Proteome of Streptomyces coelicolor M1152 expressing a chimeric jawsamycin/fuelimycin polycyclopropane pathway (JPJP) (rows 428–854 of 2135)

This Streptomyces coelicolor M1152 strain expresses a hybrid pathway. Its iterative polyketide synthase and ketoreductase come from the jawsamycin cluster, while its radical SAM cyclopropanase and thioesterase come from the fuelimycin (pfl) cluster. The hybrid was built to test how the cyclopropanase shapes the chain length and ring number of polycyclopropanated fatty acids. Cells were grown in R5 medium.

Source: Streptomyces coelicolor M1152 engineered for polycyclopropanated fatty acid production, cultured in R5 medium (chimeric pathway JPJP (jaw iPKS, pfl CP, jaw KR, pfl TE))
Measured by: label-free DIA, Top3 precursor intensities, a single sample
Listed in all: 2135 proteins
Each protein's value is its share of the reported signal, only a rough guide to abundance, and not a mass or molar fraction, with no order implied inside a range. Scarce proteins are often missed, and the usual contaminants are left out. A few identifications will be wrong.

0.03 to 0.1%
gene,protein name
ackA,Acetate kinase
add1,Adenosine deaminase 1
afsQ1,Transcriptional regulatory protein AfsQ1
argH,Argininosuccinate lyase
aroA1,3-phosphoshikimate 1-carboxyvinyltransferase 1
aroB,3-dehydroquinate synthase
atpB,ATP synthase subunit a
carB,Carbamoyl-phosphate synthase large chain
clpX,ATP-dependent Clp protease ATP-binding subunit ClpX
cmk,Cytidylate kinase
cofD,2-phospho-L-lactate transferase
cysA,Putative cystathionine gamma-lyase
dapA2,4-hydroxy-tetrahydrodipicolinate synthase 2
dmdR1,DmdR1 protein
dnaJ2,Chaperone protein DnaJ 2
dxs2,1-deoxy-D-xylulose-5-phosphate synthase 2
f42a,
fabH1,3-oxoacyl-[acyl-carrier-protein] synthase 3 protein 1
ftsY,Signal recognition particle receptor FtsY
gcvP,Glycine dehydrogenase (decarboxylating)
gcvT,Aminomethyltransferase
greA,Transcription elongation factor GreA
hemL,"Glutamate-1-semialdehyde 2,1-aminomutase"
hisD,Histidinol dehydrogenase
hisG,ATP phosphoribosyltransferase
ilvE,Probable branched-chain-amino-acid aminotransferase
infA,Translation initiation factor IF-1
jag,
lepA,Elongation factor 4
lipA,Lipoyl synthase
mqnE,Aminodeoxyfutalosine synthase
mshC,L-cysteine:1D-myo-inositol 2-amino-2-deoxy-alpha-D-glucopyranoside ligase
mshD,Mycothiol acetyltransferase
msrA,Peptide methionine sulfoxide reductase MsrA
murE,"UDP-N-acetylmuramoyl-L-alanyl-D-glutamate--2,6-diaminopimelate ligase"
nadE,NH(3)-dependent NAD(+) synthetase
ndk,Nucleoside diphosphate kinase
nuoF,NADH-quinone oxidoreductase subunit F
nuoI1,NADH-quinone oxidoreductase subunit I 1
nuoL,NADH-quinone oxidoreductase subunit L
pdxS,Pyridoxal 5'-phosphate synthase subunit PdxS
pfkA2,ATP-dependent 6-phosphofructokinase 2
prfB,Peptide chain release factor 2
proA,Gamma-glutamyl phosphate reductase
prsH,Anti-sigma factor
pta,Phosphate acetyltransferase
ptsH,Phosphocarrier protein HPr
purD,Phosphoribosylamine--glycine ligase
purQ,Phosphoribosylformylglycinamidine synthase subunit PurQ
pyrG,CTP synthase
qcrB,Ubiquinol-cytochrome c reductase cytochrome b subunit
rbpA,RNA polymerase-binding protein RbpA
rplK,50S ribosomal protein L11
rplU,50S ribosomal protein L21
rpmB1,50S ribosomal protein L28-1
rpmD,50S ribosomal protein L30
rpsR1,30S ribosomal protein S18 1
SCO0203,Putative two-component sensor
SCO0383,Uncharacterized protein
SCO0387,Putative bi-domain oxidoreductase
SCO0395,Putative epimerase/dehydratase
SCO0398,Putative glycosyl transferase
SCO0493,Putative ABC-transporter transmembrane protein
SCO0495,Putative iron-siderophore ABC-transporter ATP-binding protein
SCO0608,Putative regulatory protein
SCO0683,Uncharacterized protein
SCO0782,Putative ribose-phosphate pyrophosphokinase
SCO0797,Putative integral membrane protein
SCO0804,Uncharacterized protein
SCO0852,Putative aldolase
SCO0993,Uncharacterized protein
SCO1088,Putative oxidoreductase
SCO1181,Uncharacterized protein
SCO1209,Putative acyl-CoA dehydrogenase
SCO1289,Putative gntR-family regulatory protein
SCO1340,Uncharacterized protein
SCO1361,Uncharacterized protein
SCO1384,Uncharacterized protein
SCO1453,Uncharacterized protein
SCO1463,Putative transcriptional regulator
SCO1517,Putative secreted protein
SCO1529,Putative membrane protein
SCO1546,Putative aminotransferase
SCO1591,Putative 3-hydroxyacyl-CoA dehydrogenase
SCO1604,Mini-circle uncharacterized 19.1 kDa protein
SCO1626,Putative cytochrome P450
SCO1631,Putative helicase
SCO1655,Putative lipoprotein oligopeptide binding protein
SCO1671,Uncharacterized protein
SCO1706,Putative aldehyde dehydrogenase
SCO1750,Putative acyl CoA dehydrogenase
SCO1772,Putative partitioning or sporulation protein
SCO1788,Uncharacterized protein
SCO1798,Putative ABC transporter ATP-binding subunit
SCO1836,Putative stress-like protein
SCO1850,Putative chelatase
SCO1860,Putative secreted protein
SCO1952,UPF0042 nucleotide-binding protein SCO1952
SCO1957,Putative fructokinase
SCO1959,Uncharacterized protein
SCO1964,Putative export associated protein
SCO1968,Putative secreted hydrolase
SCO2004,Putative formate dehydrogenase
SCO2045,Uncharacterized protein
SCO2068,Putative secreted alkaline phosphatase
SCO2088,UDP-N-acetylmuramoyl-tripeptide--D-alanyl-D-alanine ligase
SCO2094,Putative regulatory protein
SCO2129,Uncharacterized protein
SCO2161,Uncharacterized protein
SCO2168,Uncharacterized protein
SCO2196,Putative integral membrane protein
SCO2231,Putative maltose-binding protein
SCO2241,Probable glutamine synthetase (EC 6.3.1.2)
SCO2262,Putative oxidoreductase
SCO2286,Putative alkaline phosphatase
SCO2300,Uncharacterized protein
SCO2314,Putative integral membrane protein
SCO2362,Uncharacterized protein
SCO2363,Putative ATP/GTP-binding protein
SCO2438,Putative secreted protein
SCO2440,Putative transcriptional regulator
SCO2449,Uncharacterized protein
SCO2520,Putative membrane protein
SCO2524,Uncharacterized protein
SCO2548,Putative Hit-family protein
SCO2590,Putative glycosyltransferase
SCO2592,Exopolysaccharide phosphotransferase SCO2592
SCO2616,Putative membrane protein
SCO2627,Putative sugar-phosphate isomerase
SCO2637,Putative serine protease (Putative secreted protein)
SCO2822,Putative decarboxylase
SCO2847,Putative oxidoreductase
SCO2863,Putative helicase
SCO2900,Putative membrane protein
SCO2986,Uncharacterized protein
SCO3007,Uncharacterized protein
SCO3009,Uncharacterized protein
SCO3026,Uncharacterized protein
SCO3058,Putative dipeptidase
SCO3077,Putative cystathionine beta-synthase
SCO3101,Putative lipoprotein
SCO3137,UDP-glucose 4-epimerase
SCO3184,Putative penicillin acylase (EC 3.5.1.11)
SCO3328,Uncharacterized protein
SCO3401,Putative hydroxymethyldihydropteridine pyrophosphokinase
SCO3405,Putative hypoxanthine phosphoribosyltransferase
SCO3407,Uncharacterized protein
SCO3581,Uncharacterized protein
SCO3617,Uncharacterized protein
SCO3622,Putative aminotransferase
SCO3647,Uncharacterized protein
SCO3677,Putative purine phosphoribosyltransferase
SCO3731,Cold-shock protein
SCO3815,Putative dihydrolipoamide acyltransferase component
SCO3816,Putative branched-chain alpha keto acid dehydrogenase E1 beta subunit
SCO3817,Putative branched-chain alpha keto acid dehydrogenase E1 alpha subunit
SCO3845,Uncharacterized protein
SCO3857,Putative regulatory protein
SCO3859,Putative DNA-binding protein
SCO3903,Uncharacterized protein
SCO3904,Uncharacterized protein
SCO3974,Uncharacterized protein
SCO4039,Uncharacterized protein
SCO4067,DNA polymerase III subunit gamma
SCO4077,Uncharacterized protein
SCO4137,Uncharacterized protein
SCO4141,Phosphate ABC transport system permease protein
SCO4144,Uncharacterized protein
SCO4158,Uncharacterized HTH-type transcriptional regulator SCO4158
SCO4179,UPF0678 fatty acid-binding protein-like protein SCO4179
SCO4186,UPF0256 protein SCO4186
SCO4229,Histidine kinase
SCO4231,Putative lipoprotein
SCO4232,Putative transcriptional factor regulator
SCO4246,Uncharacterized protein
SCO4252,Uncharacterized protein
SCO4294,Uncharacterized protein
SCO4321,Uncharacterized protein
SCO4411,Putative calcium binding protein
SCO4439,Putative D-alanyl-D-alanine carboxypeptidase
SCO4470,Putative phosphoglycerate mutase
SCO4474,Putative integral membrane protein
SCO4493,Putative asnC-family transcriptional regulator
SCO4580,Putative fumarylacetoacetase
SCO4590,Uncharacterized protein
SCO4594,Putative oxidoreductase
SCO4596,Putative two-component system response regulator
SCO4636,UPF0336 protein SCO4636
SCO4637,Uncharacterized protein
SCO4683,Glutamate dehydrogenase
SCO4792,Putative two-component system DNA-binding response regulator
SCO4828,Betaine aldehyde dehydrogenase
SCO4869,Methylmalonyl CoA mutase
SCO4875,Putative sugar transferase
SCO4877,Uncharacterized protein
SCO4885,Putative lipoprotein
SCO4886,Putative sugar ABC transporter ATP-binding protein
SCO4913,Putative aldehyde dehydrogenase
SCO4914,Deoxyribose-phosphate aldolase
SCO4919,Putative oxidoreductase
SCO4926,Propionyl-CoA carboxylase complex B subunit
SCO4957,Putative membrane protein
SCO4958,Cystathionine gamma-synthase
SCO5005,Hypothetical proten SCK15.07
SCO5006,Putative septum site-determining protein
SCO5040,Uncharacterized protein
SCO5059,Polyphosphate glucokinase
SCO5115,"BldKD, putative ABC transporter intracellular ATPase subunit"
SCO5122,Putative peptidase
SCO5135,Ferredoxin
SCO5167,Uncharacterized protein
SCO5172,Putative hydrolase
SCO5249,Putative nucleotide-binding protein
SCO5257,Methyltransferase
SCO5260,Secreted protein
SCO5261,Putative malate oxidoreductase
SCO5275,Putative ATP/GTP binding protein
SCO5331,Putative DNA methylase
SCO5381,Uncharacterized protein
SCO5415,Isobutyryl-CoA mutase A
SCO5419,Putative thioredoxin
SCO5510,Putative dehydrogenase
SCO5535,Putative carboxyl transferase
SCO5540,Putative membrane protein SC1C2.21c
SCO5544,Histidine kinase
SCO5679,Putative aldehyde dehydrogenase
SCO5711,Riboflavin biosynthesis protein
SCO5777,Glutamate uptake system ATP-binding protein
SCO5806,Uncharacterized protein
SCO5857,FAD-dependent oxidoreductase
SCO5971,Uncharacterized protein
SCO6003,Putative DNA-binding protein
SCO6008,Probable transcriptional repressor protein
SCO6026,Fatty acid oxidation complex alpha-subunit
SCO6065,Putative secreted substrate-binding protein
SCO6078,Malto-oligosyltrehalose trehalohydrolase
SCO6084,Putative DNA polymerase
SCO6198,Putative secreted protein
SCO6266,ScbA protein
SCO6431,Putative peptide synthase
SCO6466,Putative transferase
SCO6492,Uncharacterized protein
SCO6606,Uncharacterized protein
SCO6637,Uncharacterized protein
SCO6660,Uncharacterized protein
SCO6663,Transketolase B
SCO6687,Putative DNA-binding protein
SCO6717,Putative acyl-[acyl-carrier protein] desaturase
SCO6732,Putative fatty acid oxidative multifunctional enzyme
SCO6740,Putative D-amino acid oxidase
SCO6960,Uncharacterized protein
SCO7073,Uncharacterized protein
SCO7269,Uncharacterized protein
SCO7286,Putative oxidoreducatse
SCO7356,Oxidoreductase
SCO7400,"Putative ABC-transport protein, ATP-binding component"
SCO7417,Putative cytochrome P450-family protein
SCO7580,Uncharacterized protein
SCO7655,Putative oxidoreductase
sigR,ECF RNA polymerase sigma factor SigR
tap,Tripeptidyl aminopeptidase
thrB,Homoserine kinase
trpC1,Indole-3-glycerol phosphate synthase 1
trpD1,Anthranilate phosphoribosyltransferase 1
trxA,Thioredoxin-1
tyrS,Tyrosine--tRNA ligase
vdh,Valine dehydrogenase
xylA,Xylose isomerase
xylB,Xylulose kinase
yidC,Membrane protein insertase YidC

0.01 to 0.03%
gene,name
acpP,Acyl carrier protein
alc,Probable allantoicase
allB,Allantoinase
argG,Argininosuccinate synthase
carA,Carbamoyl-phosphate synthase small chain
cobT,Nicotinate-nucleotide--dimethylbenzimidazole phosphoribosyltransferase
cysS,Cysteine--tRNA ligase
dpsA,
ectA,"L-2,4-diaminobutyric acid acetyltransferase"
ectB,Diaminobutyrate--2-oxoglutarate transaminase
ectC,L-ectoine synthase
glpF,Probable glycerol uptake facilitator protein
hmgA,"Homogentisate 1,2-dioxygenase"
ispD,2-C-methyl-D-erythritol 4-phosphate cytidylyltransferase
leuC,3-isopropylmalate dehydratase large subunit
map,Methionine aminopeptidase
mqnD,"1,4-dihydroxy-6-naphtoate synthase"
nuoB1,NADH-quinone oxidoreductase subunit B 1
pksC,Serine/threonine-protein kinase PksC
psd,Phosphatidylserine decarboxylase proenzyme
pup,Prokaryotic ubiquitin-like protein Pup
rnc,Ribonuclease 3
rpmE,50S ribosomal protein L31
rsfS,Ribosomal silencing factor RsfS
SCO0405,Uncharacterized protein
SCO0462,2-dehydropantoate 2-reductase
SCO0490,Putative esterase
SCO0641,Tellurium resistance protein
SCO0731,Putative transferase
SCO0774,Putative cytochrome P450
SCO0929,Uncharacterized protein
SCO0999,Superoxide dismutase
SCO1155,Uncharacterized protein
SCO1183,Uncharacterized protein
SCO1196,Putative secreted protein
SCO1212,Putative ligase
SCO1213,Uncharacterized protein
SCO1262,Putative gntR-family transcriptional regulator
SCO1304,Uncharacterized protein
SCO1337,Putative oxidoreductase
SCO1346,Putative 3-oxoacyl-[acyl-carrier protein] reductase
SCO1382,Uncharacterized protein
SCO1612,Putative aldehyde dehydrogenase
SCO1622,5'-3' exonuclease
SCO1638,Peptidyl-prolyl cis-trans isomerase
SCO1652,Uncharacterized protein
SCO1661,Putative glycerol-3-phosphate dehydrogenase
SCO1766,Putative glycohydrolase
SCO1775,Uncharacterized protein
SCO1831,Putative oxidoreductase
SCO1871,Putative aldehyde dehydrogenase
SCO1907,Uncharacterized protein
SCO2026,Putative glutamate synthase large subunit
SCO2098,Putative methyltransferase
SCO2105,Putative transcriptional regulatory protein
SCO2150,Cytochrome C heme-binding subunit
SCO2206,SCO2206 protein
SCO2267,Probable heme oxygenase
SCO2270,Putative membrane protein
SCO2339,Uncharacterized protein
SCO2373,Tetracenomycin C efflux protein
SCO2387,Malonyl CoA-acyl carrier protein transacylase
SCO2462,Putative sugar kinase
SCO2522,Uncharacterized protein
SCO2532,PhoH-like protein
SCO2614,Folylpolyglutamate synthase
SCO2634,Uncharacterized protein
SCO2774,Acyl-CoA dehydrogenase
SCO2777,Acetyl/propionyl CoA carboxylase alpha subunit
SCO2785,Uncharacterized protein
SCO2824,Putative NAD-binding protein
SCO2883,Putative cytochrome P450
SCO2978,Putative secreted protein
SCO3048,Putative membrane protein
SCO3052,Putative UDP-glucose 6-dehydrogenase
SCO3059,N5-carboxyaminoimidazole ribonucleotide mutase
SCO3063,Putative two-component system reponse regulator
SCO3092,Putative oxidoreductase
SCO3145,Putative secreted protein
SCO3147,Putative ABC transporter ATP-binding subunit
SCO3182,UTP--glucose-1-phosphate uridylyltransferase
SCO3351,DNA repair protein radA
SCO3578,Putative ion-transporting ATPase
SCO3829,Putative dihydrolipoamide acyltransferase component E2
SCO3844,Putative secreted protein
SCO3912,Putative beta-lactamase
SCO3913,Uncharacterized protein
SCO3950,Uncharacterized protein
SCO4006,Putative fatty acid CoA ligase
SCO4048,Uncharacterized protein
SCO4198,Putative DNA-binding protein
SCO4251,Putative secreted protein
SCO4298,Putative carboxylesterase
SCO4325,Cold shock protein B
SCO4371,Uncharacterized protein
SCO4441,Putative DNA-binding protein
SCO4444,Glutathione peroxidase
SCO4490,Putative decarboxylase SCD69.10
SCO4548,Putative integral membrane protein
SCO4566,"NuoE, NADH dehydrogenase subunit"
SCO4571,"NuoJ, NADH dehydrogenase subunit"
SCO4574,"NuoM, NADH dehydrogenase subunit"
SCO4583,Putative polyprenyl diphosphate synthase
SCO4678,Uncharacterized protein
SCO4687,Uncharacterized protein
SCO4829,Putative oxidoreductase
SCO4878,Putative glycosyltransferase
SCO4934,Putative lipoprotein
SCO4955,Putative ATP/GTP-binding protein
SCO4963,Putative ABC transporter ATP-binding protein
SCO5100,Putative gntR-family regulatory protein
SCO5104,Uncharacterized protein
SCO5139,Succinyl-diaminopimelate desuccinylase
SCO5144,Putative acyl CoA isomerase
SCO5145,Uncharacterized protein
SCO5152,Putative ATP-binding protein
SCO5170,Putative tetR-family transcriptional regulator
SCO5192,Uncharacterized protein
SCO5332,Uncharacterized protein
SCO5354,Homoserine dehydrogenase
SCO5393,Putative ABC transporter ATP-binding subunit
SCO5629,Putative ATP /GTP-binding protein
SCO5662,Aminodeoxyfutalosine deaminase
SCO5704,Putative transcriptional termination/antitermination factor
SCO5717,Uncharacterized protein
SCO5749,Two-component regulator
SCO5751,Putative membrane protein
SCO5875,Putative potassium uptake protein
SCO6041,Putative protoporphyrinogen oxidase
SCO6061,Putative oxidoreductase
SCO6076,Putative dipeptidase
SCO6090,Putative antibiotic resistance macrolide glycosyltransferase
SCO6155,Pyruvate dehydrogenase
SCO6196,Putative long-chain-fatty-acid-CoA ligase
SCO6216,Uncharacterized protein
SCO6264,Reductase
SCO6476,Uncharacterized protein
SCO6480,Uncharacterized protein
SCO6482,Uncharacterized protein
SCO6621,Uncharacterized protein
SCO6623,Putative ATP/GTP binding protein
SCO6691,Putative phospholipase C
SCO6745,Uncharacterized protein
SCO6794,Putative membrane protein
SCO6983,Uncharacterized protein
SCO7040,Glyceraldehyde-3-phosphate dehydrogenase
SCO7271,Putative ion channel subunit
SCO7327,Histidine kinase
SCO7468,Putative flavin-binding monooxygenase
SCO7588,Putative oxidoreductase
scoF,Cold shock protein ScoF
sepF2,Cell division protein SepF 2
sodN,Superoxide dismutase
tal1,Transaldolase 1
tatA,Sec-independent protein translocase protein TatA
thiE,Thiamine-phosphate synthase
trkA,Trk system potassium uptake protein TrkA